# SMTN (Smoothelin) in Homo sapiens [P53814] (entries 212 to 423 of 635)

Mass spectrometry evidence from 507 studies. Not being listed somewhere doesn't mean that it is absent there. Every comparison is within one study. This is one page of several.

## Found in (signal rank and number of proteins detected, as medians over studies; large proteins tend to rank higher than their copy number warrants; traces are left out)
- kidney cortex — no. 3300 of 6200 (1 study)
- breast tumor — no. 3000 of 5000 (2 studies, 2200 to 3800)
- PANC-1 cells — no. 3600 of 7200 (4 studies, 2300 to 3800)
- MelJuSo cells — no. 3400 of 6700 (1 study)
- A549 cells — no. 3800 of 7900 (7 studies, 2000 to 6400)
- HL-60 cells — no. 3200 of 5900 (1 study)
- mesangial cells — no. 3500 of 6800 (1 study)
- OECM-1 cells — no. 3500 of 6700 (1 study)
- valve interstitial cells — no. 3700 of 7600 (1 study)
- OKF6/TERT1 cells — no. 2700 of 4100 (1 study)
- SK-MEL-147 cells — no. 3800 of 8000 (1 study)
- SCC13 cells — no. 2800 of 4400 (1 study)
- EA.hy926 cells — no. 3800 of 7900 (2 studies, 3100 to 4500)
- bone marrow plasma cells — no. 3300 of 5900 (1 study)
- HCT116 cells — no. 3600 of 6700 (15 studies, middle half 2700 to 3800)
- H1299 cells — no. 3800 of 7500 (2 studies)
- trophoblast stem cells — no. 2900 of 4400 (1 study)
- kidney — no. 3300 of 5400 (2 studies, 2700 to 4000)
- HPNE cells — no. 3200 of 4900 (1 study)
- breast — no. 3500 of 5900 (1 study)
- Calu-3 cells — no. 3900 of 7400 (1 study)
- pancreas — no. 3600 of 6400 (2 studies)
- K562 cells — no. 4000 of 7900 (6 studies, 3600 to 5200)
- SH-SY5Y cells — no. 4400 of 8900 (2 studies, 2700 to 6100)
- U937 cells — no. 4000 of 7300 (1 study)
- HFFF-TERT fibroblasts (Homo sapiens with human cytomegalovirus) — no. 3500 of 5800 (1 study)
- IMR-90 cells — no. 4000 of 7500 (1 study)
- Ishikawa cells — no. 3900 of 6800 (1 study)
- MIA PaCa-2 cells — no. 3700 of 6100 (1 study)
- Huh7 cells (Homo sapiens with Severe acute respiratory syndrome coronavirus 2) — no. 4200 of 7600 (1 study)
- HEL92.1.7 cells — no. 3600 of 5800 (1 study)
- colon goblet cells — no. 3900 of 6800 (1 study)
- MCF7 cells — no. 4000 of 6800 (12 studies, middle half 2200 to 4400)
- umbilical vein endothelial cells — no. 3700 of 5900 (3 studies, 1500 to 4000)
- HUVEC — no. 3900 of 6500 (5 studies, 2300 to 5000)
- NCI-H1975 cells — no. 4400 of 7900 (1 study)
- JJN-3 cells — no. 4500 of 8400 (1 study)
- HT-29 cells — no. 4300 of 7500 (1 study)
- AGS cells — no. 4000 of 6500 (2 studies, 3300 to 4700)
- DKFZ-BT40 cells — no. 3700 of 5600 (1 study)
- NALM-6 cells — no. 4500 of 8100 (1 study)
- HAP1 cells — no. 4200 of 7100 (7 studies, 3400 to 4900)
- LNCaP AI cells — no. 4100 of 6700 (1 study)
- LS1034 cells — no. 4500 of 7900 (1 study)
- MM.1S cells — no. 4400 of 7600 (2 studies, 4300 to 4500)
- ovarian clear cell carcinoma cells — no. 4000 of 6100 (1 study)
- aortic smooth muscle cells — no. 3700 of 5300 (1 study)
- N/TERT-1 keratinocytes — no. 4300 of 6900 (1 study)
- Jurkat cells — no. 4500 of 7600 (2 studies, 3900 to 5200)
- WM239A cells — no. 4400 of 7200 (1 study)
- HaCaT cells (Homo sapiens with Human alphaherpesvirus 1) — no. 4200 of 6600 (1 study)
- A-498 cells — no. 4500 of 7400 (1 study)
- NCI-H2030 cells — no. 4200 of 6200 (1 study)
- induced pluripotent stem cells — no. 4800 of 8000 (4 studies, 3800 to 6000)
- iPSC-derived endothelial cells — no. 4400 of 6700 (1 study)
- Caco-2 cells (Homo sapiens with Severe acute respiratory syndrome coronavirus 2) — no. 4700 of 7400 (1 study)
- Huh7 cells (Homo sapiens with MERS coronavirus) — no. 4500 of 6900 (1 study)
- colon cancer cells — no. 4200 of 6100 (1 study)
- HEK293 cells — no. 4800 of 7900 (4 studies, 2000 to 6000)
- jejunal enteroids — no. 4500 of 6700 (1 study)
- liver metastasis — no. 4600 of 7000 (1 study)
- lymphoma cell lines — no. 5300 of 9100 (1 study)
- cultured cancer cells — no. 5100 of 8300 (1 study)
- Caco-2 cells — no. 4700 of 6800 (3 studies, 2100 to 4700)
- LPS141 cells — no. 4600 of 6600 (1 study)
- medulloblastoma — no. 5200 of 8200 (1 study)
- 293T cells (Homo sapiens with Severe acute respiratory syndrome coronavirus 2) — no. 5000 of 7600 (1 study)
- MEG-01 cells — no. 4900 of 7400 (1 study)
- 293T cells — no. 5000 of 7600 (1 study)
- medulloblastoma tumor — no. 5300 of 8300 (1 study)
- LNCaP cells — no. 5200 of 7800 (2 studies, 4200 to 6100)
- HaCaT cells — no. 5100 of 7500 (2 studies, 4300 to 5900)
- A431 cells — no. 5200 of 8000 (2 studies, 5000 to 5500)
- BT-20 cells — no. 5400 of 8100 (1 study)
- A549 cells (Homo sapiens with Influenza A virus) — no. 5600 of 8600 (1 study)
- ovarian tumor — no. 5400 of 8100 (2 studies, 4700 to 6200)
- SW1463 cells — no. 5700 of 8600 (1 study)
- Flp-In T-REx 293 cells — no. 5700 of 8300 (1 study)
- iPSC-derived macrophages — no. 6100 of 9100 (1 study)
- SNU-C5 cells (Homo sapiens with Escherichia coli) — no. 6200 of 9100 (1 study)

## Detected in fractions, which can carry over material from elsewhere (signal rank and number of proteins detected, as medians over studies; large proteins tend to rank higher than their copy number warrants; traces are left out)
- stomach, ultrafiltrate below 10 kDa — no. 44 of 1700 (1 study)
- fibroblasts, nucleus (Homo sapiens with Murine respirovirus) — no. 350 of 6600 (1 study)
- fibroblasts, nucleus — no. 400 of 6600 (1 study)
- aorta, heparin cation exchange peak — no. 250 of 1900 (1 study)
- Huh7 cells, nucleus — no. 410 of 4200 (1 study)
- hippocampus, lysis buffer extract — no. 640 of 4300 (1 study)
- aorta, whole extract — no. 340 of 1200 (1 study)
- Huh7 cells, cytoplasm — no. 880 of 5700 (1 study)
- cerebral cortex, microvessels — no. 960 of 6100 (1 study)
- hippocampus, RIPA buffer extract — no. 840 of 4200 (1 study)
- fibroblasts, organelles — no. 1200 of 6700 (1 study)
- fibroblasts, organelles (Homo sapiens with Murine respirovirus) — no. 1300 of 6700 (1 study)
- IMR-90 cells, insoluble fraction — no. 1700 of 7300 (1 study)

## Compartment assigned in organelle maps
- nucleus (UniProt gives cytoplasm and cytoskeleton) — U2OS cells, NCI-H1975 cells, NCI-H2009 cells, MRC-5 cells, HEK293 cells, SGBS preadipocytes

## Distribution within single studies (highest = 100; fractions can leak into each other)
- HCC1954 cells 100, BT-549 cells 98, HCC1569 cells 95, LCC2 cells 66, down to SK-BR-3 cells 42
- HCC1143 cells 100, SUM149PT cells 81, MDA-MB-157 cells 51, BT-20 cells 50, down to HCC1419 cells 36
- HCC1599 cells 100, BT-549 cells 87, MDA-MB-231 cells 83, MDA-MB-453 cells 67, down to SUM185PE cells 43
- hepatic stellate cells 100, liver sinusoidal endothelial cells 85
- foreskin fibroblasts 100, embryoid bodies 36, induced pluripotent stem cells 29
- RKO cells 100, HT-29 cells 22, induced pluripotent stem cells 15
- foreskin fibroblasts 100, embryoid bodies 25, embryonic stem cells 24
- foreskin fibroblasts 100, embryoid bodies 36, embryonic stem cells 22
- ACHN cells 100, A-498 cells 15
- SU.86.86 cells 100, COR-L24 cells 2, TT cells 1, KYSE-270 cells 1
- HUVEC 100, iPSC-derived endothelial cells 58, induced pluripotent stem cells 5
- fractions of trophectoderm stem cells: whole 100
- adipocytes 100, white adipose tissue 14, stromal vascular fraction 14
- RPE1 cells 100, U2OS cells 48, HCT116 cells 28, HEK293T cells 9
- Hep3B cells 100, Huh7 cells 93, HLF cells 61, PH5CH hepatocytes 57, down to HepG2 cells 3
- BLM cells 100, NCI-H2030 cells 72, SK-MEL-147 cells 55, NCI-H1975 cells 42, down to SK-MEL-2 cells 17
- SW1990 cells 100, MIA PaCa-2 cells 37, PANC-1 cells 36, Panc 10.05 cells 30, down to HPAC cells 13
- Hep3B cells 100, Huh7 cells 92, PH5CH-LTm cells 79, HLF cells 61, down to HepG2 cells 3
- gastric tumor stroma 100, gastric tumor tissue immune cells 3
- fractions of neural stem cells: nucleus 100, whole 50, cytosol 45
- fractions of aorta: heparin cation exchange peak 100, whole extract 31, anion exchange late peak 5

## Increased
- dBET6-resistant vs parental — human A1847 ovarian cancer cells — 2.1× (n=4)
- gemcitabine (20 nM, 24 h) vs untreated — human A375 melanoma cells — 3× (n=3)
- CR-1-31-B (10 nM, 36 h) vs DMSO — human A375 melanoma cells — 3.5× (n=4)
- CR-1-31-B (10 nM, 36 h) vs DMSO — BRAF-inhibitor-resistant human A375R melanoma cells selected with PLX4032 — 1.7× (n=4)
- BRAF-inhibitor-resistant A375R vs parental A375, both DMSO-treated — BRAF-inhibitor-resistant human A375R melanoma cells selected with PLX4032 vs human A375 melanoma cells — 3.4× (n=4)
- bleomycin (60 ug/mL, 72 h) vs DMSO control — human A549 lung adenocarcinoma cells — 1.7× (n=5)
- osteogenic induction for 14 days vs growth medium (day 0), mock control cells — human ASC/TERT1 adipose-derived mesenchymal stem cells carrying an empty vector — quantified only in mock day 14 (n=3)
- EBV infection (2 days) vs uninfected — primary B cells isolated from human peripheral blood and cultured — 2.3× (n=3)
- EBV infection (4 days) vs uninfected — primary B cells isolated from human peripheral blood and cultured — 10× (n=3)
- EBV infection (7 days) vs uninfected — primary B cells isolated from human peripheral blood and cultured — 11× (n=3)
- EBV infection (14 days) vs uninfected — primary B cells isolated from human peripheral blood and cultured — 9.5× (n=3)
- EBV infection (28 days) vs uninfected — primary B cells isolated from human peripheral blood and cultured — 8× (n=3)
- BT-549 triple-negative breast cancer cells vs non-tumorigenic MCF-10A cells — human BT-549 breast cancer cells vs human MCF-10A breast epithelial cells — 10× (n=9)
- covalent PIN1 inhibitor CL41 vs DMSO — cultured human cells — 1.6× (n=2)
- covalent PIN1 inhibitor CL71 vs DMSO — cultured human cells — 1.6× (n=2)
- embryoid body differentiation vs undifferentiated stem cells — embryoid bodies differentiated from human HS980 embryonic stem cells vs human HS980 embryonic stem cells — 1.6× (n=3)
- toxic epidermal necrolysis vs healthy skin — pan-cytokeratin-positive keratinocytes laser-microdissected from FFPE skin biopsies of people — quantified only in TEN (n=5)
- neoplastic parenchyma vs histologically healthy acinar parenchyma — microdissected parenchymal regions of pancreas from pancreatic ductal adenocarcinoma patients — 2.2× (n=9)
- HSV-1 RF (3 h) vs mock — nuclear fraction of primary human foreskin fibroblasts — 2.4× (n=3)
- auranofin vs untreated control — human HCT116 colorectal carcinoma cells — 4.5× (n=3)
- dTAG ligand treatment vs untreated — human HCT116 cells with dTAG-tagged Symplekin — 2.1× (n=4)
- KRAS G13D vs wild-type KRAS expression — human HEK293 Flp-In T-REx cells with tetracycline-induced KRAS-APEX2 fusion — 1.8× (n=3)
- MFN2 knockout vs wild type — human HEK293 cells — 1.6× (n=5)
- ATP5F1B knockout vs wild type — human HEK293 cells — quantified only in ATP5F1B KO (n=3)
- SDHA knockout vs control — human HEK293 cells — 2.5× (n=3)
- hypoxia (1% O2, 1 week) vs normoxia (21% O2) — human HEK293 wild-type cells — 4× (n=3)
- doxycycline-induced SPG7 E409Q vs uninduced (DMSO) — human HEK cells with inducible His-tagged SPG7 — 1.7× (n=5)
- chronic heat stress 39 °C for 1 day vs 37 °C, wild type — human HEK293T cells — 1.9× (n=3)
- chronic heat stress 39 °C for 1 day vs 37 °C, Hsp90α knockout — human HEK293T cells — 2.1× (n=3)
- chronic heat stress 39 °C for 4 days vs 37 °C, Hsp90α knockout — human HEK293T cells — 2.6× (n=3)
- chronic heat stress 39 °C for 4 days vs 37 °C, Hsp90β knockout — human HEK293T cells — 1.6× (n=3)
- DMAC1 knockout vs wild type — human HEK293T cells — 2× (n=3)
- NDUFAF1 knockout vs wild type — human HEK293T cells — 1.6× (n=3)
- NDUFS2 knockout vs wild type — human HEK293T cells — 1.7× (n=3)
- TIMMDC1 knockout vs wild type — human HEK293T cells — 2× (n=3)
- MLN4924 vs DMSO in complete medium — human HEK293T cells — 1.9× (n=4)
- MLN4924 vs DMSO in cysteine-free medium — human HEK293T cells — 1.7× (n=4)
- HCMV infection (48 h) vs mock, in wild-type cells — human HFF-1 foreskin fibroblasts — 2.9× (n=4)
- HCMV infection (72 h) vs mock, in wild-type cells — human HFF-1 foreskin fibroblasts — 12× (n=4)
- HCMV infection (48 h) vs mock, in ZAP knockout cells — human HFF-1 foreskin fibroblasts — 3.8× (n=4)
- HCMV infection (72 h) vs mock, in ZAP knockout cells — human HFF-1 foreskin fibroblasts — 12× (n=4)
- MG132 (from 2 h after infection) vs no MG132, in vaccinia virus infection at 12 h — human HFFF-TERT fibroblasts — 1.9× (n=3)
- venetoclax-azacitidine resistant subline vs parental — human HL-60 acute myeloid leukemia cells — 2.3× (n=4)
- elesclomol with CuCl2 vs vehicle (DMSO) — human HT-1080 fibrosarcoma cells — 1.6× (n=3)
- NCGC-6782 (1 µM, 24 h) vs DMSO — human HT-1080 cells — 4.2× (n=4)
- PSTK knockout vs wild type — human HT-1080 cells — 2.1× (n=5)
- PSTK knockout vs wild type, both treated with BSO — human HT-1080 cells — 3.5× (n=5)
- 6 h (S phase) vs 0 h after release from palbociclib arrest — human hTERT-RPE-1 cells synchronised with palbociclib — 1.4× (n=2)
- 10 h (G2) vs 0 h after release from palbociclib arrest — human hTERT-RPE-1 cells synchronised with palbociclib — 1.9× (n=2)
- 15 h (M/early G1) vs 0 h after release from palbociclib arrest — human hTERT-RPE-1 cells synchronised with palbociclib — 2.2× (n=2)
- pro-fibrotic conditions (no bFGF, higher seeding density) vs control (bFGF) — decellularized extracellular matrix deposited by iPSC-derived cardiac fibroblasts — 9.3× (n=3)
- iPSC-derived endothelial cells (day 21) vs undifferentiated iPSCs — human iPSC-derived endothelial cells vs human induced pluripotent stem cells — 12× (n=3)
- passage 0 vs day 17 of differentiation — human induced pluripotent stem cells differentiated into keratinocytes in culture — 5.8× (n=5)
- erdafitinib-resistant vs parental — human JMSU1 bladder cancer cells — 4.2× (n=3)
- chronic BRAF-inhibitor resistant vs parental, both DMSO-treated — human K029A melanoma cells — 3.7× (n=3)
- pitavastatin plus GGPP vs pitavastatin alone, in BRAF-inhibitor resistant cells — human K029A melanoma cells — 1.9× (n=3)
- idiopathic pulmonary fibrosis vs control — lung tissue biopsies from adult patients — 2.9× (n=11)
- TGF-β1 vs untreated — human LX-2 hepatic stellate cell line lysates — 1.8× (n=6)
- doxycycline-induced expanded PABPN1 (Ala16) vs vehicle — cytosolic fraction of human MB135 myoblasts with inducible PABPN1 Ala16 — 1.7× (n=3)
- tamoxifen-resistant (TAMR) vs parental, both serum-starved and unstimulated — human MCF7 breast cancer cells — 2.3× (n=3)
- cisplatin-resistant vs cisplatin-sensitive — human MDA-MB-231 triple-negative breast cancer cells — 2× (n=3)
- cisplatin-resistant vs cisplatin-sensitive — human MDA-MB-231 triple-negative breast cancer cells — 2.3× (n=3)
- Melbourne Medium vs conventional DMEM, both in 2D culture — human MDA-MB-231 breast cancer cells — 4.2× (n=4)
- CX-5461 (18 h) vs untreated — human MDA-MB-231 breast cancer cells — 1.7× (n=5)
- MDA-MB-231 triple-negative breast cancer cells vs non-tumorigenic MCF-10A cells — human MDA-MB-231 breast cancer cells vs human MCF-10A breast epithelial cells — 2.9× (n=9)
- talazoparib (50 nM, 48 h) vs DMSO — human MEL202 uveal melanoma cells with SF3B1 R625G mutation — 2.3× (n=3)
- talazoparib (50 nM, 48 h) vs DMSO — human MEL202 R625G-DEG (SF3B1 revertant, degron knock-in) uveal melanoma cells — 1.4× (n=2)
- doxycycline-induced EWSR1-FLI1 knockdown vs untreated — human MHH-ES-1 Ewing sarcoma cells with doxycycline-inducible EWSR1-FLI1 shRNA — 1.7× (n=3)
- IGF1 supplementation vs none, day 3 of differentiation — primary human myotubes differentiated in culture from skeletal muscle myoblasts in serum-free medium — 8.4× (n=4)
- IGF1 supplementation vs none, day 5 of differentiation — primary human myotubes differentiated in culture from skeletal muscle myoblasts in serum-free medium — 3.9× (n=4)
- IGF1 supplementation vs none, day 7 of differentiation — primary human myotubes differentiated in culture from skeletal muscle myoblasts in serum-free medium — 2.3× (n=4)
- IGF1 supplementation vs none, day 8 of differentiation — primary human myotubes differentiated in culture from skeletal muscle myoblasts in serum-free medium — 2.7× (n=4); this study has 4 more such comparisons
- 5 uM brequinar (24 h) vs DMSO — human PaTu-8902 pancreatic cancer cells — 1.6× (n=3)
- 500 nM brequinar (7 days) vs DMSO — human PaTu-8902 pancreatic cancer cells — 1.6× (n=3)
- 5 uM brequinar (7 days) vs DMSO — human PaTu-8902 pancreatic cancer cells — 2.2× (n=3)
- 5 uM brequinar (24 h) vs DMSO — human PaTu-8988T pancreatic cancer cells — 1.9× (n=3)
- PC3 prostate cancer cells vs benign RWPE-1 cells, both in MEM — human PC3 prostate cancer cells vs human RWPE-1 benign prostate epithelial cells — 5.3× (n=3)
- signet ring carcinoma cells vs non-cancerous epithelial cells — laser-microdissected cells from formalin-fixed prostate tissue of a patient with signet ring cell carcinoma — 2.7× (n=3)
- JNJ-64619178 plus indisulam (96 h) vs DMSO — human PSN1 pancreatic cancer cells — 1.7× (n=8)
- miR-143 mimic vs scrambled control miRNA — primary human retinal endothelial cells — 1.9× (n=4)
- 48 h after enzymatic dissociation vs undissociated monolayer — human induced pluripotent stem cell-derived retinal pigment epithelium monolayers — 1.6× (n=3)
- palbociclib alone (enlarged) vs palbociclib plus Torin1 for 6 days — human RPE1 cells arrested in G1 with palbociclib — 1.5× (n=3)
- enlarged cells vs contact-inhibited cells, both in palbociclib for 6 days — human RPE1 cells arrested in G1 with palbociclib — 1.5× (n=3)
- CTCF degradation by IAA (24 h) vs untreated — human SEM B-cell acute lymphoblastic leukemia cells carrying an auxin-inducible degron on CTCF — 1.6× (n=3)
- CTCF degradation by IAA (48 h) vs untreated — human SEM B-cell acute lymphoblastic leukemia cells carrying an auxin-inducible degron on CTCF — 1.7× (n=3)
- 500 nM decitabine vs untreated — human SKOV3-IP1 ovarian cancer cells — 3.3× (n=3)
- leiomyosarcoma vs undifferentiated pleomorphic sarcoma — formalin-fixed paraffin-embedded soft tissue sarcoma tumours from patients — 2.9× (n=10)
- chemotherapy vs DMSO — human SW620 colorectal adenocarcinoma cells expressing HLA-A*03:01 — 1.7× (n=3)
- temozolomide for 3 days vs untreated — human U251 glioblastoma cells under continuous temozolomide treatment — 2.2× (n=5)
- temozolomide for 6 days vs untreated — human U251 glioblastoma cells under continuous temozolomide treatment — 3.1× (n=5)
- temozolomide for 10 days vs untreated — human U251 glioblastoma cells under continuous temozolomide treatment — 2.4× (n=5)
- temozolomide for 13 days vs untreated — human U251 glioblastoma cells under continuous temozolomide treatment — 1.8× (n=5)
- temozolomide for 21 days vs untreated — human U251 glioblastoma cells under continuous temozolomide treatment — 2.1× (n=5)
- CPSF6 knockdown vs non-silencing control, both at 32 °C — human U-2 OS osteosarcoma cells — 2.5× (n=4)
- 32 °C vs 37 °C in CPSF6 knockdown cells — human U-2 OS osteosarcoma cells — 3× (n=4)
- olaparib vs DMSO, both ARH3 knockout with 90 min H2O2 — chromatin fraction of human U2OS ARH3 knockout cells — 1.7× (n=4)
- aging vs control — human WI-38 fibroblast cells — 1.6×